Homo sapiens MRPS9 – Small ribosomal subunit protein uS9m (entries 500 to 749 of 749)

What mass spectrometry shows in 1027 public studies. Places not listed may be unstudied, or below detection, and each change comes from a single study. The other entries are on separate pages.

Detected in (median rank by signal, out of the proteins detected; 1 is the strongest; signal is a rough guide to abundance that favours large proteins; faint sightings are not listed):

cultured adipocytes — #2800 of 6000 (1 study)
UPMM3 cells — #2100 of 3200 (1 study)
kidney endothelial cells — #3400 of 8500 (1 study)
P12-ICHIKAWA cells — #2100 of 3300 (1 study)
WPMY-1 cells — #2000 of 3100 (1 study)
HFF-1 cells — #2700 of 5400 (3 studies)
ECRF24 cells — #2100 of 3300 (1 study)
AML blasts — #2800 of 5800 (2 studies)
epidermis of skin equivalent — #2300 of 3700 (1 study)
bronchial epithelial cells (Homo sapiens with Severe acute respiratory syndrome coronavirus 2) — #2700 of 5400 (1 study)
MAST109 cells — #3500 of 8700 (1 study)
brainstem organoids — #2000 of 3000 (1 study)
skin — #2700 of 5200 (1 study)
skin tumor — #3000 of 6500 (1 study)
IMR-32 cells — #2100 of 3200 (1 study)
intracellular in epithelial cells (Pseudomonas aeruginosa with Homo sapiens) — #2400 of 4200 (1 study)
double-positive cells — #2900 of 5800 (1 study)
EA.hy926 cells — #3300 of 7900 (2 studies, 3200 to 3500)
oral squamous cell carcinoma — #2500 of 4600 (1 study)
cerebral organoids — #3000 of 6500 (6 studies, 1500 to 4100)
skin fibroblasts — #2500 of 4300 (6 studies, 1800 to 2900)
iPSC-derived cortical neurons — #2800 of 5500 (2 studies, 2300 to 3300)
craniopharyngioma — #2300 of 3600 (1 study)
PEER cells — #2200 of 3400 (1 study)
AGS cells — #2800 of 5300 (3 studies, 2500 to 2900)
bone marrow mesenchymal stromal cells — #2600 of 4800 (2 studies, 2500 to 2800)
NCI-H838 cells — #2100 of 3100 (1 study)
KGN cells — #2600 of 4600 (2 studies, 2300 to 2900)
A375R cells — #2900 of 5600 (1 study)
A549-ACE2 cells (Homo sapiens with Severe acute respiratory syndrome-related coronavirus) — #2900 of 5700 (1 study)
placental villi (Homo sapiens with Zika virus) — #2200 of 3200 (1 study)
hepatocyte-like cells — #2200 of 3300 (1 study)
colon — #2600 of 4400 (4 studies, 2500 to 2900)
COR-L24 cells — #3600 of 8500 (1 study)
osteoblasts — #3300 of 7100 (1 study)
MOLT-16 cells — #2300 of 3400 (1 study)
primary hepatocytes — #2900 of 5400 (2 studies, 2600 to 3100)
RPTEC/TERT1 cells — #2500 of 4000 (1 study)
BT40 cells — #2700 of 4600 (1 study)
esophagus — #3000 of 5900 (2 studies, 2100 to 4000)
thyroid gland — #2500 of 4000 (1 study)
dentate gyrus — #2800 of 4900 (1 study)
colorectal adenoma — #3200 of 6300 (2 studies, 3100 to 3300)
SCaBER cells — #2900 of 5400 (1 study)
exocrine pancreas — #3000 of 5800 (2 studies, 2800 to 3300)
UM-UC-3 cells — #2900 of 5200 (1 study)
HCT-15 cells — #3100 of 5900 (2 studies, 2800 to 3400)
liver — #2800 of 4800 (10 studies, middle half 2300 to 3100)
ovarian tumor — #3400 of 7300 (3 studies, 2800 to 4300)
MUTZ-3 cells — #2600 of 4200 (1 study)
CD4+CCR6+ T cells — #2800 of 5000 (1 study)
neuroblastoma cells — #2500 of 3800 (1 study)
LGG275 astrocytoma cells — #2900 of 5300 (1 study)
choroid plexus organoids — #3200 of 6300 (1 study)
intestinal organoid monolayers (Homo sapiens with microbial community) — #3200 of 6300 (1 study)
skull bone marrow — #2700 of 4300 (1 study)
MDA-MB-231-LM2 cells — #3100 of 5600 (1 study)
pelvis — #3000 of 5400 (1 study)
lentoid bodies — #3800 of 8700 (1 study)
HK-2 cells (Homo sapiens with Severe acute respiratory syndrome coronavirus 2) — #2700 of 4300 (1 study)
liver metastasis — #3400 of 7000 (1 study)
MFM223 and MDA-MB-231 cells — #3500 of 6900 (1 study)
synovial fibroblasts — #3200 of 6000 (1 study)
CA1 region of hippocampus — #3100 of 5300 (1 study)
liver endothelial cells — #3900 of 8400 (1 study)
pancreatic tumor — #3800 of 8200 (2 studies, 3300 to 4400)
pelvis bone marrow — #3100 of 5500 (1 study)
nasal mucosa — #2700 of 4000 (1 study)
mammary epithelial and breast cancer cell lines — #2800 of 4300 (1 study)
mature monocyte-derived dendritic cells — #2600 of 3800 (1 study)
coronary artery smooth muscle cells — #2600 of 3800 (1 study)
temporal cortex — #3100 of 5300 (1 study)
hippocampus — #3100 of 5300 (1 study)
monocytes — #2700 of 3900 (1 study)
HEL cells — #3200 of 5500 (1 study)
iPSC-derived midbrain dopaminergic neurons — #3600 of 6800 (2 studies, 3500 to 3600)
liver sinusoidal endothelial cells — #3600 of 6800 (1 study)
anterior lens capsule — #3200 of 5500 (1 study)
naive T cells — #3200 of 5400 (1 study)
medulloblastoma tumor — #4000 of 8300 (1 study)
testis — #3300 of 5700 (1 study)
gingival fibroblasts (Homo sapiens with Human alphaherpesvirus 1) — #3200 of 5200 (1 study)
HBEC3-KT cells — #3000 of 4600 (1 study)
blood outgrowth endothelial cells — #4100 of 8300 (1 study)
CD8+ CAR-T cells — #3600 of 6400 (1 study)
cardiac endothelial cells — #4100 of 8400 (1 study)
substantia nigra — #3200 of 5000 (2 studies, 2900 to 3500)
DKFZ-BT66 cells — #3400 of 5700 (1 study)
medulloblastoma — #4000 of 7700 (2 studies, 3900 to 4100)
perirhinal cortex — #3200 of 4900 (1 study)
OVSAHO cells — #3200 of 5000 (1 study)
DKFZ-BT40 cells — #3400 of 5600 (1 study)
LPS141 cells — #3800 of 6600 (1 study)
vertebra bone marrow — #3400 of 5400 (1 study)
exocrine pancreas parenchyma — #3600 of 5900 (1 study)
cerebral cortex — #3500 of 5600 (3 studies, 3200 to 3900)
peripheral blood mononuclear cells — #3800 of 6500 (2 studies, 3700 to 3900)
iPSC-derived midbrain progenitor cells — #3800 of 6700 (1 study)
IGROV1 cells — #3400 of 5200 (1 study)
vertebra — #3600 of 5700 (1 study)
memory T cells — #3500 of 5500 (1 study)
pleura — #3600 of 5500 (1 study)
aortic smooth muscle cells — #3500 of 5300 (1 study)
hepatic stellate cells — #3800 of 6400 (1 study)
KURAMOCHI cells — #3400 of 5100 (1 study)
entorhinal cortex — #3300 of 4800 (1 study)
pancreas — #3900 of 6300 (2 studies, 3600 to 4200)
lung tumor — #4100 of 6800 (2 studies, 3300 to 4900)
mammary xenograft tumor (Homo sapiens with Mus musculus) — #4600 of 8100 (1 study)
monocyte-derived macrophages — #3900 of 5800 (4 studies, 3500 to 4700)
hippocampal graft (Homo sapiens with Mus musculus) — #4700 of 7600 (1 study)
hESC-derived organoids — #4700 of 7200 (1 study)
head and neck squamous cell carcinoma tumor — #5400 of 9200 (1 study)
iPSC-derived retinal pigment epithelium — #5000 of 7600 (1 study)

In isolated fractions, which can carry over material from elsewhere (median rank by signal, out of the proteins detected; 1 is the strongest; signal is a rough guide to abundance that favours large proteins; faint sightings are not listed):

HEK293T cells, mitoribosomes — #33 of 580 (1 study)
K562 cells, mitochondria — #130 of 3100 (1 study)
HCT116 cells, mitochondria — #100 of 1000 (1 study)
K562 cells, mitochondria soluble fraction — #150 of 2200 (1 study)
SH-SY5Y cells, mitochondria — #200 of 3000 (1 study)
HEK293 cells, polysome fractions 9-10 — #250 of 2900 (1 study)
PC-3 cells, membranes — #370 of 4600 (1 study)
HEK293T cells, mitochondria — #320 of 2800 (3 studies, 200 to 340)
K562 cells, lysosomal insoluble fraction — #410 of 3600 (1 study)
U2OS cells, mitochondria — #340 of 2100 (1 study)
HEK293 cells, mitochondria — #410 of 2900 (7 studies, 120 to 1100)
U2OS cells, mitochondrial membranes — #460 of 3600 (1 study)
U2OS cells, mitochondria-enriched membranes — #510 of 3900 (1 study)
HEK293F cells, microsomes — #630 of 3500 (1 study)
HepG2 cells, mitochondria — #440 of 1700 (1 study)
HEK293 cells, polysome fractions 11-20 — #510 of 2300 (1 study)
HEK293 cells, exported nanoparticle-condensate complexes — #550 of 2500 (1 study)
RPE1 cells, chromatin — #740 of 4600 (1 study)
HAP1 cells, mitochondria — #580 of 2700 (1 study)
induced pluripotent stem cells, mitochondria-enriched membranes — #650 of 3300 (1 study)
HCT116 cells, nucleus — #860 of 4700 (1 study)
K562 cells, NP-40-soluble fraction — #950 of 5400 (1 study)
MOLM-13 cells, mitochondria — #610 of 2100 (1 study)
HD-MB03 cells, nucleus — #630 of 2200 (1 study)
Huh7 cells, cytoplasm — #1100 of 5700 (1 study)
pancreatic cancer cell lines, nucleus — #820 of 2800 (1 study)
engineered vascular tissue, ECM-enriched extract (guanidine) — #1400 of 7800 (1 study)
K562 cells, lysosomes — #970 of 3700 (1 study)
fibroblasts, organelles — #1300 of 6700 (1 study)
HEK293 cells, nucleoplasm — #1000 of 3700 (2 studies, 850 to 1200)
retinal pigment epithelium, mitochondria-enriched fraction — #1100 of 4100 (1 study)
iPSC-derived cortical neurons, insoluble fraction — #960 of 3200 (1 study)
fibroblasts, nucleus (Homo sapiens with Murine respirovirus) — #1400 of 6600 (1 study)
fibroblasts, organelles (Homo sapiens with Murine respirovirus) — #1400 of 6700 (1 study)
fibroblasts, nucleus — #1500 of 6600 (1 study)
glioblastoma cells, mitochondria-associated membranes — #1600 of 7500 (1 study)
LAPC-4 cells, extracellular vesicles — #1600 of 5600 (1 study)
IMR-90 cells, insoluble fraction — #1900 of 7300 (1 study)
engineered vascular tissue, soluble extract — #2300 of 8100 (1 study)

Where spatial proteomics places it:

mitochondrion — U2OS cells, Flp-In 293 cells, MRC-5 cells, fibroblasts, HFFF2 cells, liver, HEK293 cells, SGBS adipocytes, THP-1 cells, iNeurons, iPSC-CMs, CFBE41o- cells, A549 cells

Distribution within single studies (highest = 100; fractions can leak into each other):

thyroid cancer cells 100, biliary tract cancer cell lines 79, pleura cancer cell lines 76, upper aerodigestive tract cancer cell lines 72, down to haematopoietic and lymphoid cancer cell lines 48
HCC2157 cells 100, HCC1599 cells 67, SUM185PE cells 65, MDA-MB-453 cells 65, down to BT-549 cells 55
RS4;11 cells cell surface 100, EBV B lymphoblastoid cells cell surface 54, BEL-1 cells cell surface 49, SEM cells cell surface 36, down to SUP-B15 cells cell surface 18
HL-60 cells 100, PLB-985 cells 67, SIG-M5 cells 67, KG-1 cells 63, down to HEL92.1.7 cells 34
SU.86.86 cells 100, KYSE-270 cells 80, TT cells 43, COR-L24 cells 30
HepG2 cells 100, HuH-6 cells 81, HuH-1 cells 73, PH5CH hepatocytes 67, down to SNU-387 cells 33
MIA PaCa-2 cells 100, HPAC cells 89, AsPC-1 cells 84, Panc 10.05 cells 73, down to SW1990 cells 56
HepG2 cells 100, PH5CM-LTb1 cells 91, Huh-6 cells 81, PH5CH-LTm cells 74, down to SNU-387 cells 33
fractions of HEK293T cells: whole 100, REEP5-positive ER membrane vesicles 69, microsomes 45
fractions of MDA-MB-231 cells: motile vesicles 100, blebbisomes 58, large extracellular vesicles 10, small extracellular vesicles 2

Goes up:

4 Gy ionizing radiation vs unirradiated, both PRDX6 knockdown [human A549 lung carcinoma cells]: 1.5x (n=3)
PRDX6 knockdown vs control siRNA, both with 4 Gy ionizing radiation [human A549 lung carcinoma cells]: 1.7x (n=3)
EBV infection (2 days) vs uninfected [primary B cells isolated from human peripheral blood and cultured]: 1.3x (n=3)
EBV infection (4 days) vs uninfected [primary B cells isolated from human peripheral blood and cultured]: 2x (n=3)
EBV infection (7 days) vs uninfected [primary B cells isolated from human peripheral blood and cultured]: 1.9x (n=3)
EBV infection (14 days) vs uninfected [primary B cells isolated from human peripheral blood and cultured]: 1.6x (n=3)
EBV infection (28 days) vs uninfected [primary B cells isolated from human peripheral blood and cultured]: 1.8x (n=3)
adipogenic differentiation (14 days) vs undifferentiated [human bone marrow-derived mesenchymal stromal cells expanded in culture]: 2.1x (n=5)
conversion into adipocyte-like cells vs non-converted fibroblasts [normal human dermal fibroblasts cultured in vitro]: 2.4x (n=6)
rosiglitazone vs solvent control [adipocytes differentiated in culture from stromal vascular fraction cells of human subcutaneous adipose tissue]: 2.8x (n=7)
MFN2-FLAG re-expression vs MFN2 knockout [human HEK293 cells]: 1.6x (n=5)
MG132 vs DMSO in cysteine-free medium [human HEK293T cells]: 1.8x (n=4)
ATG12 knockout vs wild type [day-12 induced neurons derived from human H9 embryonic stem cells]: 1.4x (n=3)
iPSC 201B7 vs parental dermal fibroblasts [human induced pluripotent stem cells 201B7 vs human dermal fibroblasts HDF1388 in culture]: 1.7x (n=3)
day 17 of differentiation vs day 0 iPSCs [human Ff-I01 iPSCs differentiated into hepatocyte-like cells in 2D culture]: 1.6x (n=2)
differentiation day 4 (96 h) vs proliferating myoblasts (day -1) [immortalized human KM155C25 skeletal muscle satellite cells]: 1.3x (n=3)
hepatocellular carcinoma tumor vs adjacent non-tumor tissue [liver tissue from patients with hepatocellular carcinoma]: 2.9x (n=124)
hepatocellular carcinoma tumor vs adjacent non-tumorous liver [immune cell-depleted cell pellets (tumor, hepatocyte and stromal cells) from liver tissue of patients with hepatocellular carcinoma]: 3x (n=29)
E14 (1 µM, 18 h) vs DMSO [human MM.1S multiple myeloma cells]: 1.6x (n=4)
day 59 duct-like organoids vs day 13 pancreatic progenitors [pancreatic cells differentiated in vitro from human embryonic stem cell line HUES8]: 1.3x (n=3)
8 weeks of endurance training (resting biopsy) vs baseline resting [vastus lateralis muscle biopsies of sedentary adults with overweight or obesity]: 2.7x (n=25)
MVA infection (12 h) vs mock-infected (12 h) [PMA-differentiated human THP-1 macrophages]: 1.3x (n=2)

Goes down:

LPS (24 h) vs untreated [differentiated polarized monolayers of human ARPE-19 cells]: 1.6x (n=3)
osteogenic induction for 14 days vs growth medium (day 0), mock control cells [human ASC/TERT1 adipose-derived mesenchymal stem cells carrying an empty vector]: 1.6x (n=3)
c9+FTLD-TDP vs healthy control [brain tissue from human donors]: 2.2x (n=10)
BT-549 triple-negative breast cancer cells vs non-tumorigenic MCF-10A cells [human BT-549 breast cancer cells vs human MCF-10A breast epithelial cells]: 4.1x (n=9)
IMT1 (24 h) vs untreated [cultured human cancer cells]: 1.8x (n=5)
IMT1 (48 h) vs untreated [cultured human cancer cells]: 3x (n=5)
IMT1 (96 h) vs untreated [cultured human cancer cells]: 4.3x (n=5)
day 25 vs day 0 of differentiation [human cerebral organoids derived from stem cells]: 1.7x (n=4)
day 43 vs day 0 of differentiation [human cerebral organoids derived from stem cells]: 1.9x (n=4)
day 70 vs day 0 of differentiation [human cerebral organoids derived from stem cells]: 2.4x (n=4)
day 120 vs day 0 of differentiation [human cerebral organoids derived from stem cells]: 2.6x (n=4)
GC7 vs untreated [human DU145 prostate cancer cells]: 5.7x (n=3)
embryoid bodies vs iPSCs [embryoid bodies differentiated from human hi12 iPSCs vs human hi12 induced pluripotent stem cells]: 1.5x (n=3)
embryoid body differentiation vs undifferentiated stem cells [embryoid bodies differentiated from human H9 embryonic stem cells vs human H9 embryonic stem cells]: 1.4x (n=3)
embryoid body differentiation vs undifferentiated stem cells [embryoid bodies differentiated from human HS980 embryonic stem cells vs human HS980 embryonic stem cells]: 1.5x (n=3)
MRPS27 knockout vs wild type [human HEK293 cells]: 1.8x (n=4)
MRPS31 knockout vs wild type [human HEK293 cells]: 2.1x (n=4)
MFN2 knockout vs wild type [human HEK293 cells]: 1.7x (n=5)
COX6B1 knockout vs wild type [human HEK293 cells]: 2.2x (n=3)
ATP5F1B knockout vs wild type [human HEK293 cells]: 2x (n=3)
doxycycline-induced SPG7 E409Q vs uninduced (DMSO) [human HEK cells with inducible His-tagged SPG7]: 1.9x (n=5)
chronic heat stress 39 °C for 4 days vs 37 °C, Hsp90α knockout [human HEK293T cells]: 1.8x (n=3)
chronic heat stress 39 °C for 4 days vs 37 °C, Hsp90β knockout [human HEK293T cells]: 1.7x (n=3)
day 12 of hepatogenic differentiation vs day 0 undifferentiated [human induced pluripotent stem cells undergoing hepatogenic differentiation]: 2x (n=4)
day 12 of HC3X differentiation vs day 0 undifferentiated [human induced pluripotent stem cells undergoing hepatogenic differentiation]: 1.5x (n=4)
HNF4A DNA-binding domain deletion vs wild type, at day 9 [hepatic progenitor cells (day 9 of differentiation) derived from human embryonic stem cells]: 1.6x (n=4)
elesclomol with CuCl2 vs vehicle (DMSO) [human HT-1080 fibrosarcoma cells]: 1.3x (n=3)
25 µM mitragynine (24 h) vs DMSO vehicle [human HT-29 colorectal adenocarcinoma cells]: 1.6x (n=5)
50 µM mitragynine (24 h) vs DMSO vehicle [human HT-29 colorectal adenocarcinoma cells]: 1.8x (n=5)
ionizing radiation-induced senescence vs proliferating cells [human hTERT RPE-1 retinal pigment epithelial cells]: 1.7x (n=4)
hydrogen peroxide (2 h, lysed 24 h later) vs untreated [proliferative early-passage human IMR90 lung fibroblasts]: 2.2x (n=3)
day 1 vs day 0 of neuronal differentiation [H9 human embryonic stem cells differentiating into induced neurons by NGN2 induction]: 1.3x (n=2)
day 2 vs day 0 of neuronal differentiation [H9 human embryonic stem cells differentiating into induced neurons by NGN2 induction]: 1.5x (n=2)
day 4 vs day 0 of neuronal differentiation [H9 human embryonic stem cells differentiating into induced neurons by NGN2 induction]: 1.6x (n=2)
day 6 vs day 0 of neuronal differentiation [H9 human embryonic stem cells differentiating into induced neurons by NGN2 induction]: 1.8x (n=2); this study has 3 more such comparisons
9 days of differentiation vs undifferentiated iPSCs [human iPSC-derived NGN2-induced glial-free excitatory neurons (igNeurons) differentiated from iPSCs]: 2.2x (n=3)
day 40 neurons vs undifferentiated iPSCs [human iPSC-derived NGN2-induced glial-free excitatory neurons (igNeurons) differentiated from iPSCs]: 1.6x (n=3)
day 10 of neuronal differentiation vs undifferentiated iPSCs [human KOLF2.1J iPSCs differentiated into neurons in culture]: 1.8x (n=5)
day 14 of neuronal differentiation vs undifferentiated iPSCs [human KOLF2.1J iPSCs differentiated into neurons in culture]: 1.7x (n=5)
day 21 of neuronal differentiation vs undifferentiated iPSCs [human KOLF2.1J iPSCs differentiated into neurons in culture]: 1.8x (n=5)
day 28 of neuronal differentiation vs undifferentiated iPSCs [human KOLF2.1J iPSCs differentiated into neurons in culture]: 2.6x (n=5)
day 3 vs day 0 of doxycycline-induced NGN3 differentiation [human NGN3-inducible iPSC-derived neurons (NGN3m line) differentiated in culture]: 1.6x (n=3)
HSV-1 (MOI 0.1, 5 days) vs mock infection [human iPSC-derived (KOLF2.1J) neurons differentiated for 21 days]: 1.5x (n=3)
heat shock (3 h recovery) vs mock shock [NP-40-soluble proteins of human K562 cells]: 1.4x (n=3)
ATP6V1E1 knockdown vs non-targeting control [lysosomes isolated by Lyso-IP from human K562 CRISPRi cells (total lysosomal extract)]: 1.3x (n=3)
GC7 vs untreated [human LNCaP prostate cancer cells]: 2.9x (n=3)
day 15 of differentiation vs day 0, wild type [human LUHMES cells differentiated towards neurons in culture]: 2.8x (n=3)
TR-57 (150 nM, 48 h) vs DMSO vehicle [human MDA-MB-231 triple-negative breast cancer cells]: 3.5x (n=11)
MDA-MB-231 triple-negative breast cancer cells vs non-tumorigenic MCF-10A cells [human MDA-MB-231 breast cancer cells vs human MCF-10A breast epithelial cells]: 4.9x (n=9)
100 nM crenolanib vs DMSO control [human MOLM-14 acute myeloid leukemia cells]: 1.4x (n=3)
day 3 vs day 0 of neuronal induction, 2D culture [human ReNcell neural stem cells differentiated into neurons]: 1.5x (n=2)
day 8 vs day 0 of neuronal induction, 2D culture [human ReNcell neural stem cells differentiated into neurons]: 1.7x (n=2)
day 18 vs day 0 of neuronal induction, 2D culture [human ReNcell neural stem cells differentiated into neurons]: 1.4x (n=2)
day 8 vs day 0 of neuronal induction, 3D culture [human ReNcell neural stem cells differentiated into neurons]: 1.3x (n=2)
day 18 vs day 0 of neuronal induction, 3D culture [human ReNcell neural stem cells differentiated into neurons]: 1.4x (n=2)
10 µM TBBPA vs DMSO (8 days) [in vitro differentiated human SGBS adipocytes]: 1.7x (n=4)
DON vs untreated [human U1 promonocytic cells latently infected with HIV-1]: 1.3x (n=3)
DON plus prostratin vs untreated [human U1 promonocytic cells latently infected with HIV-1]: 1.3x (n=3)

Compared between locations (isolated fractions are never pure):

membrane/organelle fraction vs cytosol, resting cells [Homo sapiens CD4+ T cells]: 3.8x higher (n=3)
fibroblasts vs iPSCs [Homo sapiens]: 1.7x lower (n=3)
foreskin fibroblasts vs H9 embryonic stem cells [Homo sapiens]: 1.4x lower (n=3)
foreskin fibroblasts vs HS980 embryonic stem cells [Homo sapiens]: 1.5x lower (n=3)
microsomes vs cell lysate [human HEK293T cells expressing cleavable epitope-tagged REEP5]: 2.1x lower (n=3)
MoVes vs small EVs [extracellular vesicles from human MDA-MB-231 breast cancer cells]: 50x higher (n=3)